Title: Polar metabolites in 1-month-old human brain organoids lacking PTEN, TP53, CDKN2A and CDKN2B versus wild type

Human iPSCs were edited with CRISPR/Cas9 to remove PTEN, TP53 and the CDKN2A/CDKN2B locus, which encodes the cell-cycle brakes p16, p14ARF and p15. Together these are a frequent combination of losses in glioblastoma. Organoids grown from these cells and from unedited cells were collected at one month, and polar metabolites were measured by negative-ion HILIC LC-MS.

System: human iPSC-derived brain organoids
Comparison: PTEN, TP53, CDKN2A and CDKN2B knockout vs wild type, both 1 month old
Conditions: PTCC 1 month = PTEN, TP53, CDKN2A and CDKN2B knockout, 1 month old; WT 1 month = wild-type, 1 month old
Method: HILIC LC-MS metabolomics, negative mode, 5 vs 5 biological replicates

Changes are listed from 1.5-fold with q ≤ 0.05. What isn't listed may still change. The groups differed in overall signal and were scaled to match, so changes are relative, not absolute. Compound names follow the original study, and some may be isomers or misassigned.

Of 48 compounds compared, 6 were higher and 7 lower in “PTCC 1 month” than in “WT 1 month”.

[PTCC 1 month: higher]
Fructose 1,6-bisphosphate: 6.4x; GMP: 3x; Dihydroxyacetone phosphate: 2.2x; Lactic acid: 2x; Glycerol 3-phosphate: 1.6x; Uridine: 1.6x.

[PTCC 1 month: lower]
2-Oxoglutaric acid: 5.5x; Malic acid: 2.7x; Fumaric acid: 2.6x; Glutamic acid: 2.6x; myo-Inositol: 2.2x; N-Carbamoylaspartic acid: 2.2x; Phosphoenolpyruvic acid: 1.9x.

Several glycolytic products rise in the mutant organoids: fructose 1,6-bisphosphate, dihydroxyacetone phosphate, lactic acid and glycerol 3-phosphate. TCA-cycle intermediates fall, including 2-oxoglutaric, malic and fumaric acid. Together this suggests a shift from oxidative metabolism toward glycolysis and glycerolipid precursors.